**Danio rerio serpinh1a – Serpin H1**

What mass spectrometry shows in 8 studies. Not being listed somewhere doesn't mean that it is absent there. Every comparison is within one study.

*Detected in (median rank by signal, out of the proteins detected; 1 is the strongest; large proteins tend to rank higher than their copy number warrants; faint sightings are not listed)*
- PAC2 cells [no. 310 of 6400 (1 study)]
- larval trunk [no. 820 of 5700 (1 study)]
- endothelial cells [no. 520 of 2000 (1 study)]
- atrium [no. 1600 of 5300 (1 study)]
- ventricle [no. 1600 of 5000 (1 study)]
- eye [no. 1500 of 2700 (1 study)]
- sperm [no. 2200 of 4700 (1 study)]
- liver [no. 3400 of 5200 (1 study)]

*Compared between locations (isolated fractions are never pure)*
- lens nucleus vs lens cortex — lens of adult wild-type AB zebrafish — 1.7× lower (n=3)